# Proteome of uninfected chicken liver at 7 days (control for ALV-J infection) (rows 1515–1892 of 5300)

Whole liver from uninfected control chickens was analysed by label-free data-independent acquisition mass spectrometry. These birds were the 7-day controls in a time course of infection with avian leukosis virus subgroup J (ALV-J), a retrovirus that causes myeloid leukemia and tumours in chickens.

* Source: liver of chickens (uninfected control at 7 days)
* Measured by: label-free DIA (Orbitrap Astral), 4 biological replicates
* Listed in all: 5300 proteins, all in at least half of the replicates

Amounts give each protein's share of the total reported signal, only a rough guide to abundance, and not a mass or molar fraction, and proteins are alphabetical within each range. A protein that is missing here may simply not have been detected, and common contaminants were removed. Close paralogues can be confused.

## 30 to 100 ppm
Melanoma cell adhesion molecule (A0A1D5PL70); Synthesis of cytochrome C oxidase 1 (A0A1D5PWK8); Abhydrolase domain containing 16A, phospholipase (A0A8V0WZV8); Eukaryotic translation initiation factor 3 subunit C N-terminal domain-containing protein (A0A8V0X4N2); Nucleoside diphosphate-linked moiety X motif 6 (A0A8V0XIS0); Proteasome subunit alpha type-2 (A0A8V0XZ67); Protein preY, mitochondrial (A0A8V0Y1G7); Protein FAM136A (A0A8V0Z7A5); Hypoxia up-regulated protein 1 (A0A8V1A7Z6).
Translation elongation factor EFTs/EF1B dimerisation domain-containing protein (A0A8V1A944); Alpha-2-macroglobulin-like protein 1 (A2ML2) [A0A8V0ZJX3]; NADH-cytochrome b5 reductase 3 (A4GALT) [A0A8V0YHD4]; Aminoadipate aminotransferase (AADAT) [A0A8V0XTC1]; ABC-type glutathione-S-conjugate transporter (ABCC2) [A0A8V0ZMB9]; ABC-type glutathione-S-conjugate transporter (ABCC6) [A0A8V0Z8X9]; ATP binding cassette subfamily D member 2 (ABCD2) [A0A1D5PHR1]; ATP binding cassette subfamily G member 2 (Junior blood group) (ABCG2) [A0A8V0ZF91]; Abhydrolase domain containing 2, acylglycerol lipase (ABHD2) [F1P1V6].
Acyl-CoA dehydrogenase family member 8 (ACAD8) [F1NNW2]; SAP domain-containing protein (ACIN1) [A0A8V0XM45]; 2-aminoethanethiol dioxygenase (ADO) [A0A8V0Y268]; ADP-ribosylarginine hydrolase (ADPRHL) [A0A1D5PUK4]; Afadin, adherens junction formation factor (AFDN) [A0A8V0XEE1]; AFG3 like matrix AAA peptidase subunit 2 (AFG3L2) [A0A8V0X9X4]; 1-acyl-sn-glycerol-3-phosphate acyltransferase (AGPAT2) [A0A8V1AKE3]; 1-acylglycerol-3-phosphate O-acyltransferase 3 (AGPAT3) [A0A1D5PUB7]; Adenylate kinase isoenzyme 1 (AK1) [P05081].
A-kinase anchoring protein 1 (AKAP1) [A0A8V1AMI1]; Protein AMBP (AMBP) [A0A8V1ADY8]; Angel homolog 1 (ANGEL1) [Q5ZJC6]; AP complex subunit sigma (AP1S2) [F1NHS7]; Adipocyte plasma membrane-associated protein (APMAP) [Q5ZIF1]; ADP ribosylation factor interacting protein 1 (ARFIP1) [A0A1D5P997]; NAD(P)(+)--arginine ADP-ribosyltransferase (ART7C) [A9NJ60]; Arsenite methyltransferase (AS3MT) [A0A8V0YYR3]; Acetylserotonin O-methyltransferase like (ASMTL) [A0A8V0XA57].
Outer mitochondrial transmembrane helix translocase (ATAD1) [A0A8V0ZS49]; Phospholipid-transporting ATPase (ATP11C) [A0A8V0YUY4]; Beta-2-microglobulin (B2M) [P21611]; Endoplasmic reticulum transmembrane protein (BCAP29) [A0A8V0Y9H9]; Branched-chain-amino-acid aminotransferase (BCAT1) [A0A8V0YKJ7]; Protein-serine/threonine kinase (BCKDK) [A0A8V0X0M6]; MHC class I antigen (BF2) [A0A089FKX6]; BASH/BLNK N-terminal associated protein 1 (BNAS1) [Q25QX5]; Mitotic checkpoint protein BUB3 (BUB3) [A0A1L1RRQ2].
MYG1 exonuclease (C12orf10) [A0A8V0ZZL9]; D-glutamate cyclase (C14orf159) [A0A8V0Z4F1]; Synaptic plasticity regulator PANTS (C22orf39) [A0A1L1RQR8]; Carbonic anhydrase (CA5A) [A0A8V0YA50]; Cell adhesion molecule 1 (CADM1) [A0A1D5P6B8]; Caldesmon (CALD1) [P12957]; Caspase-3 (CASP3) [A0A8V0XTY2]; Coiled-coil domain-containing protein 25 (CCDC25) [A0A3Q2UCS5]; PAT complex subunit CCDC47 (CCDC47) [A0A8V0ZLD8].
Tetraspanin (CD81) [A0A8V1A0E7]; Protein CDV3 homolog (CDV3) [Q5ZLH9]; Complement factor D (CFD) [A0A8V1A987]; Calcium homeostasis endoplasmic reticulum protein (CHERP) [A0A8V1AEL1]; Charged multivesicular body protein 4b (CHMP4B) [Q5ZHP5]; Creatine kinase B-type (CKB) [P05122]; Clathrin heavy chain (CLTCL1) [A0A8V1AC44]; COX assembly mitochondrial protein (CMC1) [R4GL82]; CCHC-type zinc finger nucleic acid binding protein (CNBP) [O42395].
CCR4-NOT transcription complex subunit 1 (CNOT1) [A0A8V0ZE30]; Cytochrome c oxidase assembly factor 3 (COA3) [A0A8V0ZV35]; Cytochrome c oxidase assembly factor 6 (COA6) [A0A8V0XR31]; Catechol O-methyltransferase (COMT) [A0A8V0ZTB4]; COP9 signalosome subunit 5 (COPS5) [A0A8V0XLN5]; COP9 signalosome subunit 7A (COPS7A) [A0A8V0ZEC1]; COP9 signalosome complex subunit 8 (COPS8) [A0A1D5P6D2]; Ubiquinone biosynthesis monooxygenase COQ6, mitochondrial (COQ6) [A0A8V0XSY8]; 5-demethoxyubiquinone hydroxylase, mitochondrial (COQ7) [A0A8V0Z9S3].
ADF actin binding protein (COTL1) [C7G537]; Copine 3 (CPNE3) [A0A8V0YKG4]; Cleavage and polyadenylation specificity factor subunit 6 (CPSF6) [Q5ZL34]; Protein CREG1 (CREG1) [Q5ZJ73]; Carnitine O-octanoyltransferase (CROT) [A0A8V0XIT0]; Ketimine reductase mu-crystallin (CRYM) [A0A8V0Z6Q8]; Cysteine sulfinic acid decarboxylase (CSAD) [A0A8V1A0I7]; Cold shock domain containing E1 (CSDE1) [A0A8V0ZY56]; Casein kinase II subunit beta (CSNK2B) [P67869].
Cysteine and glycine-rich protein 1 (CSRP1) [P67966]; Cystatin B (CSTB) [F1NHH1]; Transcriptional repressor CTCF (CTCF) [Q08705]; Catenin beta like 1 (CTNNBL1) [A0A8V0YTB7]; CTP synthase 2 (CTPS2) [Q5F3Z1]; Cathepsin A (CTSA) [A0A8V0YMN1]; Cathepsin S (CTSS) [A0A8V1AFH0]; Cytoplasmic FMR1-interacting protein (CYFIP1) [E1BW56]; Cytochrome P450 CYP2D49 (CYP2D6) [F1NJG4].
CXXC motif containing zinc binding protein (CZIB) [R4GKJ0]; D-2-hydroxyglutarate dehydrogenase, mitochondrial (D2HGDH) [A0A8V1A0H3]; Uncharacterized protein (DDI2) [A0A1D5NXK6]; RNA helicase (DDX19) [A0A8V0ZEN5]; Probable ATP-dependent RNA helicase DDX5 (DDX5) [A0A3S5ZPN3]; DENN domain containing 5B (DENND5B) [A0A1L1RPK6]; Density-regulated protein (DENR) [Q5ZJ39]; deoxyribose-phosphate aldolase (DERA) [A0A8V0YPL3]; Direct IAP-binding protein with low pI (DIABLO) [A0A8V1A310].
DnaJ heat shock protein family (Hsp40) member A4 (DNAJA4) [A0A1D5NYA8]; DnaJ heat shock protein family (Hsp40) member C11 (DNAJC11) [A0A3Q2U8D9]; Dynamin-1-like protein (DNM1L) [A0A8V0Y8A4]; Dolichol-phosphate mannosyltransferase subunit 1 (DPM1) [E1C4N5]; Dihydropyrimidinase like 3 (DPYSL3) [A0A1D5PZ51]; Protein Dr1 (DR1) [Q5ZMV3]; dTMP kinase (DTYMK) [A0A1D5PKC2]; Dual specificity protein phosphatase (DUSP3) [A0A1D5PI23]; Cytoplasmic dynein 1 light intermediate chain 1 (DYNC1LI1) [Q90828].
EF-hand domain family member D1 (EFHD1) [A0A8V0ZRX2]; Elongation factor like GTPase 1 (EFL1) [F1NZK8]; 116 kDa U5 small nuclear ribonucleoprotein component (EFTUD2) [Q5F3X4]; Translation initiation factor eIF2B subunit alpha (EIF2B1) [F1NLG8]; Eukaryotic translation initiation factor 3 subunit D (EIF3D) [F1NCE1]; Eukaryotic translation initiation factor 3 subunit G (EIF3G) [A0A3Q2UCF3]; Eukaryotic translation initiation factor 3 subunit I (EIF3I) [E1C6T8]; Eukaryotic translation initiation factor 3 subunit K (EIF3K) [A0A8V0Y9V5]; Eukaryotic translation initiation factor 3 subunit M (EIF3M) [Q5ZJ64].
Eukaryotic translation initiation factor 6 (EIF6) [A0A1D5PNG3]; ELAV-like protein (ELAVL1) [F1N9I5]; ER membrane protein complex subunit 1 (EMC1) [Q5ZL00]; ER membrane protein complex subunit 8 (EMC8) [F1N8E6]; Endoglin (ENG) [A0A8V1A786]; FERM, ARHGEF and pleckstrin domain-containing protein 1 (FARP1) [F1P065]; Ferrochelatase, mitochondrial (FECH) [O42479]; FERM domain containing kindlin 2 (FERMT2) [A0A1D5PU09]; FLII, actin remodeling protein (FLII) [A0A8V0Z2P4].
FMRP translational regulator 1 (FMR1) [F1NF19]; Ferritin heavy chain (FTH) [P08267]; P-type domain-containing protein (GAA2) [A0A8V0Z4C3]; GABA type A receptor associated protein like 1 (GABARAPL1) [A0A8V1A362]; Gallinacin-2 (GAL2) [P46158]; Guanine nucleotide-binding protein G(i) subunit alpha-3 (Galphai3) [Q90847]; H/ACA ribonucleoprotein complex subunit (GAR1) [A0A8V0XAS6]; Non-lysosomal glucosylceramidase (GBA2) [A0A8V0Y789]; GCN1 activator of EIF2AK4 (GCN1) [A0A8V0ZCN4].
Guanine deaminase (GDA) [A0A3Q2UHG8]; Glutathione hydrolase (GGT5) [A0A8V1A0M8]; Growth hormone inducible transmembrane protein (GHITM) [A0A8V0Y2G5]; Beta-galactosidase (GLB1) [A0A8V0YZJ3]; Golgi apparatus protein 1 (GLG1) [Q02391]; Lactoylglutathione lyase (GLO1) [A0A1L1RZK1]; GDP-mannose pyrophosphorylase A (GMPPA) [A0A8V0Z6G1]; Guanine nucleotide-binding protein subunit alpha (GNA11) [Q71RI7]; Glucosamine (UDP-N-acetyl)-2-epimerase/N-acetylmannosamine kinase (GNE) [A0A8V0YCS9].
Granulysin (GNLY) [A0A8V0Z2M0]; N-acetylglucosamine-6-sulfatase (GNS) [A0A8V0YC89]; Golgi reassembly stacking protein 1 (GORASP1) [A0A8V1ABN7]; Golgi reassembly stacking protein 2 (GORASP2) [A0A8V0ZVB2]; alanine transaminase (GPT2) [A0A1D5PND8]; Glutathione synthetase (GSS) [A0A8V0ZV37]; Histidine ammonia-lyase (HAL) [A0A8V0YCV1]; Hydroxyacid oxidase 2 (HAO2) [A0A8V0ZWE6]; HBS1-like protein (HBS1L) [A0A8V0XDL1].
Beta-hexosaminidase (HEXA) [A0A8V0ZD93]; Uncharacterized protein (HIGD2A) [F1NUW0]; Huntingtin interacting protein 1 related (HIP1R) [A0A8V1A5R4]; Heparanase (HPSE) [Q90YK5]; GTPase HRas (HRAS) [P08642]; Histidine-rich glycoprotein (HRG) [A0A8V0YN95]; Heat shock protein beta-1 (HSPB1) [Q00649]; HtrA serine peptidase 2 (HTRA2) [A0A8V0XKW4]; Isoamyl acetate-hydrolyzing esterase 1 homolog (IAH1) [A0A8V0XG31].
Gamma-interferon-inducible lysosomal thiol reductase (IFI30) [A0A8V1A8J6]; Insulin like growth factor 2 mRNA binding protein 2 (IGF2BP2) [A0A8V0ZZ04]; Insulin-like growth factor 2 mRNA-binding protein 3 (IGF2BP3) [Q5ZLP8]; Interleukin 1 receptor accessory protein (IL1RAP) [A0A8V0YHT9]; Isochorismatase domain-containing protein 1 (ISOC1) [A0A8V0XYT2]; IST1 homolog (IST1) [A0A8V0XXX2]; Inter-alpha-trypsin inhibitor heavy chain 2 (ITIH2) [A0A8V0XQ96]; KH homology domain-containing protein 4 (KHDC4) [Q5ZL54]; RAB11 binding and LisH domain, coiled-coil and HEAT repeat containing (KIAA1468) [A0A8V0YC62].
Importin subunit alpha-5 (KPNA1) [Q5ZML1]; Importin subunit alpha (KPNA6) [A0A8V0YV14]; Lactamase beta (LACTB) [A0A8V0ZSV0]; Laminin subunit alpha 5 (LAMA5) [A0A8V0ZKI3]; Glutathione S-transferase LANCL1 (LANCL1) [A0A8V0Y5A9]; La ribonucleoprotein 4B (LARP4B) [A0A8V0XPF9]; D-lactate dehydrogenase (cytochrome) (LDHD) [A0A8V1A9H4]; Mitochondrial proton/calcium exchanger protein (LETM1) [Q5ZK33]; Protein lin-7 homolog C (LIN7C) [Q5F425].
Lectin, mannose binding 2 like (LMAN2L) [A0A8V0ZKV8]; Natterin-4 (LOC101748084) [A0A8V0XM84]; Heterogeneous nuclear ribonucleoprotein L (LOC101749377) [A0A8V0Y526]; Prefoldin subunit 6 (LOC107050614) [A0A8V0X6F4]; Peter pan homolog (LOC107051197) [A0A8V0X785]; sphingomyelin phosphodiesterase (LOC121108934) [A0A8V0X053]; Epiplakin 1 (LOC121109863) [A0A8V0XU44]; Cleavage/polyadenylation specificity factor A subunit C-terminal domain-containing protein (LOC121112980) [A0A8V0Y4A9]; D-isomer specific 2-hydroxyacid dehydrogenase NAD-binding domain-containing protein (LOC121113114) [A0A8V0XXW9].
Transmembrane protein 14C (LOC420860) [A0A8V0Y6R2]; Alpha-aspartyl dipeptidase (LOC424109) [A0A8V0ZLS7]; phosphatidate phosphatase (LPIN2) [A0A8V0X7T2]; Lipoma-preferred partner homolog (LPP) [Q5F464]; Protein LSM12 (LSM12) [Q5ZML5]; U6 snRNA-associated Sm-like protein LSm4 (LSM4) [A0A8V1A8G8]; LSM7 homolog, U6 small nuclear RNA and mRNA degradation associated (LSM7) [A0A8V1A8B7]; palmitoyl-protein hydrolase (LYPLA2) [A0A8V0YRM3]; palmitoyl-protein hydrolase (LYPLAL1) [A0A8V0Z1P7].
Microtubule actin crosslinking factor 1 (MACF1) [A0A8V0YWS4]; alpha-1,2-Mannosidase (MAN1A1) [A0A8V0YQH7]; alpha-mannosidase (MAN2C1) [A0A8V0ZHZ5]; Microtubule associated protein 1S (MAP1S) [A0A8V1AF10]; Dual specificity mitogen-activated protein kinase kinase 1 (MAP2K1) [A0A1L1RPJ2]; non-specific serine/threonine protein kinase (MARK1) [A0A1D5PF65]; Mannose binding lectin 2 (MBL2) [A0A8V0Y7X3]; Muscleblind-like protein 1 (MBNL1) [Q5ZKW9]; DNA helicase MCM9 (MCM9) [I0IUP4].
Enoyl-[acyl-carrier-protein] reductase, mitochondrial (MECR) [A0A8V0YVJ3]; Protein MEMO1 (MEMO1) [A0A8V0XXE6]; Mitochondrial fission factor (MFF) [A0A8V1A663]; Migration and invasion enhancer 1 (MIEN1) [A0A8V1A5K1]; Bifunctional lysine-specific demethylase and histidyl-hydroxylase (MINA) [A0A8V0XMY0]; Malonyl-CoA decarboxylase (MLYCD) [A0A8V0XXY0]; Mitochondrial ribosomal protein L18 (MRPL18) [A0A8V0XD28]; Large ribosomal subunit protein bL19m (MRPL19) [A0A8V0XZI9]; Mitochondrial ribosomal protein L20 (MRPL20) [E1BRV2].
Large ribosomal subunit protein bL21m (MRPL21) [A0A8V0ZYL7]; Large ribosomal subunit protein uL24m (MRPL24) [A0A1D5P3Y4]; Mitochondrial ribosomal protein L39 (MRPL39) [A0A8V0Y6B3]; Large ribosomal subunit protein mL43 (MRPL43) [A0A8V0Z6D8]; Large ribosomal subunit protein mL45 (MRPL45) [A0A8V0ZZ73]; Large ribosomal subunit protein mL50 (MRPL50) [Q5ZLC1]; Large ribosomal subunit protein mL62 (MRPL58) [A0A8V1ALN3]; Small ribosomal subunit protein mS26 (MRPS26) [A0A8V0YQ44]; Mitochondrial ribosomal protein S30 (MRPS30) [A0A8V0Y9J9].
Mitochondrial ribosomal protein S35 (MRPS35) [A0A1D5P7Q3]; Small ribosomal subunit protein uS7m (MRPS7) [Q5ZMU0]; Methylsterol monooxygenase 1 (MSMO1) [Q5ZLL6]; Metaxin (MTX3) [F6TYJ6]; Alpha-N-acetylgalactosaminidase (NAGA) [Q90744]; Nucleosome assembly protein 1 like 4 (NAP1L4) [A0A8V0ZQR9]; N-acetyltransferase 8B (putative,/pseudo (NAT8B) [A0A1D5PKH6]; NBAS subunit of NRZ tethering complex (NBAS) [A0A8V0XHN5]; Nck-associated protein 1 (NCKAP1) [A0A3Q2UHS2].
Nuclear receptor coactivator 2 (NCOA2) [A0A8V0XHB4]; Neurofilament heavy chain (NEFH) [A0A8V0X2G0]; Nei like DNA glycosylase 1 (NEIL1) [A0A8V0ZC51]; H/ACA ribonucleoprotein complex subunit 2 (NHP2) [A0A8V0YDL2]; Nidogen 1 (NID1) [A0A8V0Y357]; Glycylpeptide N-tetradecanoyltransferase (NMT2) [A0A8V0XGE6]; Non-POU domain containing, octamer-binding (NONO) [A0A8V0YZ19]; Nucleolar protein 56 (NOP56) [A0A8V0XR62]; NOP58 ribonucleoprotein (NOP58) [E1BUS2].
NPC intracellular cholesterol transporter 2 (NPC2) [Q5ZJS7]; N-acetylneuraminate lyase (NPL) [Q5ZKD4]; Nucleophosmin/nucleoplasmin 3 (NPM3) [A0A8V0ZN24]; Vesicle-fusing ATPase (NSF) [A0A8V0ZZU2]; Nudix hydrolase 14 (NUDT14) [A0A8V0ZB74]; Nudix hydrolase 8 (NUDT8) [A0A8V0ZT67]; Protein numb homolog (NUMB) [A0A8V0ZF56]; Nucleoporin 210 (NUP210) [A0A8V1AEA5]; Nuclear pore complex protein Nup93 (NUP93) [A0A8V1A4I4].
Nuclear pore complex protein Nup98-Nup96 (NUP98) [A0A8V0X8F5]; Oxysterol-binding protein (OSBP) [A0A8V0ZKA8]; Serine/threonine-protein kinase OSR1 (OXSR1) [A0A3Q2U9U9]; Tubulin alpha-5 chain (P09644); Ribonuclease CL2 (P81476); Lissencephaly-1 homolog (PAFAH1B1) [Q9PTR5]; 1-alkyl-2-acetylglycerophosphocholine esterase (PAFAH2) [A0A8V0YSS1]; Proliferating cell nuclear antigen (PCNA) [Q9DEA3]; Programmed cell death 5 (PDCD5) [A0A8V1A255].
Protein-serine/threonine kinase (PDK3) [A0A1D5PF79]; [Pyruvate dehydrogenase [acetyl-transferring]]-phosphatase 1, mitochondrial (PDP1) [A0A3Q2UF31]; GPI inositol-deacylase (PGAP1) [A0A8V0Y7H0]; 14 kDa phosphohistidine phosphatase (PHPT1) [A0A8V1AKJ2]; phosphatidylinositol-4,5-bisphosphate 3-kinase (PIK3CG) [A0A8V0XVL2]; Phosphatidylinositol 3-kinase regulatory subunit alpha (PIK3R1) [A0A3Q3ACS4]; Phosphatidylserine decarboxylase proenzyme, mitochondrial (PISD) [A0A8V0ZL83]; Phosphatidylinositol transfer protein beta isoform (PITPNB) [A0A8V0ZNT8]; Pitrilysin metalloproteinase 1 (PITRM1) [A0A8V0XRX1].
Phospholipase A2 group XIIB (PLA2G12B) [A0A8V0ZJ65]; Phospholipase B-like (PLBD2) [A0A8V0X7D0]; Perilipin (PLIN2) [A0A8V0YUP0]; polyribonucleotide nucleotidyltransferase (PNPT1) [A0A1D5NZ09]; Inositol hexakisphosphate and diphosphoinositol-pentakisphosphate kinase (PPIP5K2) [A0A1D5P1M9]; Protein phosphatase 1 regulatory subunit 7 (PPP1R7) [A0A1D5P8C5]; Serine/threonine-protein phosphatase (PPP6C) [A0A8V1ABB5]; Palmitoyl-protein thioesterase 1 (PPT1) [A0A8V0YR47]; cGMP-dependent protein kinase (PRKACA) [A0A8V0Y8X9].
Protein arginine N-methyltransferase 5 (PRMT5) [A0A8V0XI99]; Pre-mRNA-processing factor 6 (PRPF6) [A0A8V0ZIL6]; Proline rich 15 like (PRR15L) [A0A8V0ZNV9]; Protein PRRC1 (PRRC1) [Q5F3I0]; Proteasome subunit beta type-5 (PSMB5) [P34065]; Prostaglandin reductase 2 (PTGR2) [A0A8V0Z902]; Tyrosine-protein phosphatase non-receptor type 11 (PTPN11) [Q90687]; Polymerase I and transcript release factor (PTRF) [A0A8V0ZIB3]; Pseudouridine 5'-phosphatase (PUDP) [A0A1D5PPP2].
Poly(U) binding splicing factor 60 (PUF60) [A0A8V0XXW6]; Purine rich element binding protein A (PURA) [A0A1D5PBN9]; Alpha-1,4 glucan phosphorylase (PYGB) [E1BSN7]; Ras-related protein Rab-18 (RAB18) [Q5ZLG1]; Ras-related protein Rab-21 (RAB21) [A0A8V0YGN8]; RAB43, member RAS onco family (RAB43) [A0A8V1AE09]; Ran GTPase activating protein 1 (RANGAP1) [A0A8V0YG17]; Ras protein specific guanine nucleotide releasing factor 1 (RASGRF1) [A0A8V0YW34]; RNA binding motif protein 10 (RBM10) [A0A1D5PQ66].
RNA binding motif protein 39 (RBM23) [A0A8V0ZM73]; Reticulocalbin 1 (RCN1) [A0A8V0ZTV7]; Reticulocalbin 2 (RCN2) [A0A8V0ZZ91]; Retinol dehydrogenase 14 (RDH14) [F1N970]; Receptor expression-enhancing protein (REEP6) [A0A8V1A745]; All-trans-retinol 13,14-reductase (RETSAT) [A0A8V0ZCJ6]; Regulator of G protein signaling 9 (RGS9) [A0A8V1AHY7]; Replication protein A 14 kDa subunit (RPA3) [E1C4C7]; Ribulose-phosphate 3-epimerase (RPEL1) [A0A8V0Y4F2].
Regulation of nuclear pre-mRNA domain containing 1B (RPRD1B) [A0A8V0YTG0]; Small ribosomal subunit protein uS14 (RPS29) [A0A8V0Z8V3]; Ribonucleoside-diphosphate reductase (RRM1) [A0A8V0XCX5]; Ribosomal L1 domain containing 1 (RSL1D1) [A0A8V0ZD69]; RNA 3'-terminal phosphate cyclase (RTCA) [A0A8V0ZXZ1]; RNA transcription, translation and transport factor protein (RTRAF) [A0A1D5P7R1]; Protein S100-A11 (S100A11) [P24479]; SAFB1 factor (SAFB2) [A0A8V1AD34]; Stromal cell derived factor 2 like 1 (SDF2L1) [Q5ZIB0].
SEC63 homolog, protein translocation regulator (SEC63) [A0A8V0YP44]; SEL1L adaptor subunit of ERAD E3 ubiquitin ligase (SEL1L) [A0A8V0XTH6]; Selenoprotein F (SELENOF) [A0A8V0ZT34]; SH3 domain-binding glutamic acid-rich-like protein 3 (SH3BGRL3) [A0A8V0YLU2]; Solute carrier family 12 member 4 (SLC12A4) [A0A3Q2U2M5]; non-specific serine/threonine protein kinase (SMG1) [E1BW33]; Activating signal cointegrator 1 complex subunit 3 (SNRNP200) [A0A8V0Z655]; Small nuclear ribonucleoprotein U5 subunit 40 (SNRNP40) [A0A8V0YPG3]; U1 small nuclear ribonucleoprotein C (SNRPC) [E1C6F0].
Small nuclear ribonucleoprotein G (SNRPGP15) [E1C8V9]; Sorting nexin (SNX32) [A0A8V0XJG4]; Sorting nexin (SNX5) [F1P337]; Squalene monooxygenase (SQLE) [A0A8V0XV04]; Signal recognition particle 19 kDa protein (SRP19) [A0A8V0XT91]; Signal recognition particle 54 kDa protein (SRP54) [A0A8V0XRB4]; Signal recognition particle 9 kDa protein (SRP9) [Q5ZHT7]; FACT complex subunit SSRP1 (SSRP1) [Q04678]; Signal transducing adapter molecule 2 (STAM2) [O93436].
Signal transducer and activator of transcription 3 (STAT3) [Q6DV79]; Signal transducer and activator of transcription (STAT5B) [B9VVJ4]; STEAP3 metalloreductase (STEAP3) [A0A1D5P106]; non-specific serine/threonine protein kinase (STK26) [Q5ZMA7]; Stathmin (STMN1) [P31395]; Stomatin like 2 (STOML2) [A0A8V0YBI3]; Spermatid perinuclear RNA-binding protein (STRBP) [Q5ZIL4]; SGT1 homolog, MIS12 kinetochore complex assembly cochaperone (SUGT1) [F1NAS0]; Elongin-C (TCEB1) [Q5ZJT7].
Trans-Golgi network integral membrane protein 2 (TGOLN2) [A0A8V0ZD15]; Thyroid hormone receptor associated protein 3 (THRAP3) [F1NY54]; TLC domain-containing protein 1 (TLCD1) [F1NZP5]; Transmembrane 9 superfamily member (TM9SF2) [A0A8V0XMH2]; Transmembrane 9 superfamily member (TM9SF4) [F1NVX7]; Ion channel TACAN (TMEM120A) [A0A8V1AL89]; Transmembrane protein 135 (TMEM135) [A0A8V0XPC3]; Transportin 3 (TNPO3) [A0A8V0XRY4]; Mitochondrial import receptor subunit TOM22 homolog (TOMM22) [A0A8V0YNP8].
Translocase of outer mitochondrial membrane 6 (TOMM6) [A0A1D5PVS3]; Torsin-1A-interacting protein 1 (TOR1AIP1) [A0A8V0YFE8]; Tumor protein D52 (TPD52) [Q5ZHP4]; Transformer 2 alpha homolog (TRA2A) [A0A8V0X8R6]; Transformer 2 beta homolog (TRA2B) [A0A8V0ZTR2]; Trafficking protein particle complex subunit 5 (TRAPPC5) [Q5F359]; tRNA nucleotidyl transferase 1 (TRNT1) [A0A1D5P668]; Translin (TSN) [P79769]; GDP-L-fucose synthase (TSTA3) [A0A8V0XUH8].
Tetratricopeptide repeat protein 38 (TTC38L) [A0A8V1A0G9]; Thioredoxin 2 (TXN2) [A0A1D5PWT4]; thioredoxin-disulfide reductase (TXNRD2) [A0A8V1A0M7]; UDP-N-acetylglucosamine pyrophosphorylase 1 like 1 (UAP1L1) [A0A8V1AFW1]; SUMO-activating enzyme subunit 2 (UBA2) [A0A8V0Y6B5]; Ubiquitin-ribosomal protein eL40 fusion protein (UBA52) [A0A8V1ACS0]; Ubiquitin family domain containing 1 (UBFD1) [A0A8V0Z754]; Ubiquitin fusion degradation 1 like (yeast) (UFD1L) [A0A8V0ZZT4]; Ubiquitin carboxyl-terminal hydrolase 7 (USP7) [Q6U7I1].
Vesicle-associated membrane protein 3 (VAMP3) [F1P4I3]; vesicle-fusing ATPase (VPS4B) [A0A8V0YEQ2]; Wiskott-Aldrich syndrome protein family member (WASF2) [H9L0D7]; WW domain-binding protein 4 (WBP4) [Q5F457]; WD repeat domain 43 (WDR43) [A0A8V0Z9U7]; Protein YIPF4 (YIPF4) [Q5ZJD7]; Tyrosine 3-monooxygenase/tryptophan 5-monooxygenase activation protein eta (YWHAH) [A0A8V1A685]; Zinc binding alcohol dehydrogenase domain containing 2 (ZADH2) [A0A8V0X9H6]; Zinc finger protein 706 (ZNF706) [Q5ZMM5].